## Lipids of human A375 melanoma cells, negative-ion LC-MS

A375 is a human melanoma cell line carrying the BRAF V600E mutation, which makes it sensitive to BRAF inhibitors such as vemurafenib. These are the parental, drug-naive cells, grown in serum-containing medium and extracted with methanol. Lipids were measured by reverse-phase liquid chromatography with negative-ion electrospray, which favours phospholipids and sphingolipids over neutral storage lipids.

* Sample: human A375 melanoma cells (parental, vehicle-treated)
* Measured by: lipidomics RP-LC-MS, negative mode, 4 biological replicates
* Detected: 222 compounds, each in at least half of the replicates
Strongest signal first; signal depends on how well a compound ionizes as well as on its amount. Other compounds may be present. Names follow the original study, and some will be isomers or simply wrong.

rank,metabolite
1,PC 16:0_18:1
2,CL 74:1
3,PE 18:0_18:1
4,PC 16:1_18:1
5,PC 18:1_18:1
6,PC 16:0_16:1
7,CL 74:3
8,PC 17:1_18:1
9,PI 18:0_20:4
10,CL 78:7
11,PE 18:0_20:4
12,PS 18:0_18:1
13,PC 18:0_18:1
14,PE O-18:1_20:4
15,CL 82:11
16,PE O-16:1_20:4
17,PE O-16:1_22:6
18,PI 18:1_18:1
19,PI 18:0_20:3
20,CL 74:2
21,PE 18:0_22:6
22,PC 17:1_16:0
23,PC 18:1_18:2
24,PS 16:0_18:1
25,PS 18:0_22:5
26,PI 18:1_20:4
27,PC 16:0_14:0
28,PC 16:0_17:0
29,PE 18:1_20:4
30,CL 79:6 or PE O-18:1_22:6
31,Cer 18:1;O2/24:0
32,HexCer 18:1;O2/24:0
33,Cer 18:1;O2/24:1
34,PC 16:0_22:4
35,PE O-18:1_22:5
36,PC 16:0_22:6
37,CL 78:9
38,PE 16:1_18:1
39,PC 16:0_16:0
40,PC 18:1_20:5
41,PE O-18:1_18:1
42,PS 18:1_18:1
43,SM 34:1;O2
44,PE 18:1_18:2
45,CL 74:5
46,SM 42:2;O2
47,PC 18:2_22:6
48,PE 18:1_20:2
49,Cer 18:1;O2/16:0
50,PC 18:1_20:4
51,HexCer 18:1;O2/24:1
52,PI 18:0_20:2
53,PS 18:1_24:0
54,PC 16:1_16:1
55,SM 42:1;O2
56,PC 20:1_18:1
57,PS 18:0_22:6
58,PC 16:1_14:0
59,PE O-18:2_18:1
60,CL 21:0_20:4_16:0_18:1
61,PS 18:0_22:4
62,PG 16:0_18:1
63,HexCer 18:1;O2/22:0
64,PC 16:0_20:4
65,Cer 18:1;O2/22:0
66,CL 82:8
67,PC 18:1_20:2
68,PI 18:0_22:5
69,PC 15:0_16:1
70,PE 16:0_22:6
71,PC O-18:1_16:0
72,PE O-18:1_22:4
73,PE 16:0_20:4
74,CL 74:7
75,PI 16:1_18:1
76,CL 82:7
77,PE 18:0_22:4
78,PE O-16:1_20:5
79,PC 16:1_18:2
80,PC 17:1_16:1
81,PC 18:1_22:5
82,PC 18:1_22:6
83,PI 18:0_22:4
84,PI 18:1_22:5
85,PE 20:0_18:1
86,CL 78:1
87,CL 66:1
88,PI 16:0_20:4
89,PS 18:0_20:3
90,PE 16:0_16:1
91,Cer 18:1;O2/18:0
92,CL 72:3
93,PE 17:1_18:1
94,PE O-18:2_22:6
95,Cer 15:0;O2/26:1
96,PC 14:0_14:0
97,SM 36:1;O2
98,PS 17:0_18:1
99,HexCer 41:1;O2
100,CL 18:1_16:0_16:0_18:1
101,SM 40:1;O2
102,CL 68:4
103,PE 18:1_22:0
104,Cer 18:2;O2/24:1
105,PC O-16:0_16:1
106,CL 18:2_18:1_18:2_18:1
107,CL 18:1_16:0_18:1_18:1
108,PE 18:1_24:0
109,PE O-16:1_18:2
110,PC 18:1_22:4
111,PI 17:0_18:1
112,CL 76:3
113,PE 19:1_18:1
114,CL 18:1_16:0_18:1_16:1
115,LPE 18:0
116,PS 18:0_20:4
117,HexCer 36:4;O3
118,PE 18:1_22:1
119,PG 18:1_18:1
120,SM 40:2;O2
121,PC O-18:1_18:1
122,PG 18:1_22:6
123,PC O-16:0_16:0
124,SM 41:2;O2
125,PC O-18:1_20:4
126,SM 41:1;O2
127,GM3 42:2;O2
128,CL 79:7
129,PC 16:0_22:1
130,PA 16:0_18:1
131,Cer 15:0;O2/26:2
132,Cer 16:1;O2/24:1
133,CL 68:1
134,PE 16:0_17:1
135,PC O-20:0_18:1
136,PS 16:1_18:1
137,LPE 18:1
138,HexCer 16:0;O2/18:1
139,LPC 18:1 or MLCL 52:4
140,PE O-38:2
141,MLCL 48:2
142,SM 34:2;O2
143,PI 16:0_16:1
144,CL 18:2_16:1_16:1_18:1
145,PI 19:1_18:1
146,CL 18:2_16:1_18:1_18:2
147,LPC 16:0
148,HexCer 36:1;O2
149,PS 16:0_16:1
150,Hex2Cer 42:1;O2
151,Cer 18:2;O2/18:0
152,MLCL 61:0
153,PI 39:3
154,PA 16:0_16:0
155,HexCer 16:0;O3/22:6
156,CL 77:6
157,PI 18:2_20:4
158,PI 17:1_18:1
159,PC O-16:1_22:5
160,PC O-18:2_18:1
161,CL 76:7
162,PC 17:1_18:2
163,PE 17:0_20:4
164,SM 32:1;O2
165,MLCL 52:2 or LPC 18:0
166,PC O-16:0_20:4
167,PC 18:1_22:1
168,PE 18:1_24:1
169,CL 80:0
170,SM 36:2;O2
171,PE 19:1_18:0
172,PI 17:0_20:4
173,PS 18:1_18:2
174,PI 18:1_22:6
175,PC 16:0_24:1
176,PC 19:1_18:2
177,PC 18:1_24:0
178,PC 14:0_20:5
179,HexCer 16:0;O3/20:5
180,PC O-16:0_14:0
181,CL 79:5
182,CL 18:2_18:1_18:2_18:2
183,PC 18:1_24:1
184,PIP 16:0_13:0
185,PG 18:0_18:1
186,Cer 36:1;O2
187,PS 17:1_18:1
188,PE O-16:1_16:0
189,Cer 18:2;O2/16:0
190,PC O-18:1_22:5
191,PI 19:1_20:4
192,MLCL 61:2 or PA 16:0_16:1
193,CL 14:0_18:1_18:1_16:0
194,PC 17:0_20:4
195,PA 18:1_18:1
196,LPE 20:4
197,PC 17:1_20:4
198,CL 17:1_18:1_18:1_18:2
199,CL 69:3
200,PG 22:6_22:6
201,PG 16:1_18:1
202,CL 75:7
203,PS 16:0_16:0 or PC 16:0_12:1
204,Hex2Cer 42:2;O2
205,Hex2Cer 40:1;O2
206,LPI 18:0
207,GM1 42:2;O2
208,PC 15:0_20:4
209,Hex2Cer 34:1;O2
210,PG 16:0_16:0
211,GD1a 42:2;O2
212,CL 71:3
213,LPS 18:0
214,CL 71:5 or PG 18:1_14:0
215,PG 15:0_18:1
216,CL 15:0_18:1_16:0_18:1
217,Hex3Cer 34:1;O2
218,CL 70:3
219,PC O-20:0_16:0
220,CL 68:2
221,SM 34:1;O3
222,CL 73:5

Phosphatidylcholines, phosphatidylethanolamines and cardiolipins lead the list, with ether-linked PE species such as PE O-18:1_20:4 and PE O-16:1_22:6 also prominent. Arachidonate-containing phosphatidylinositol (PI 18:0_20:4) is the main inositol lipid, which is typical of mammalian cells. Triglycerides and cholesterol esters ionise poorly in this mode and do not appear in the list.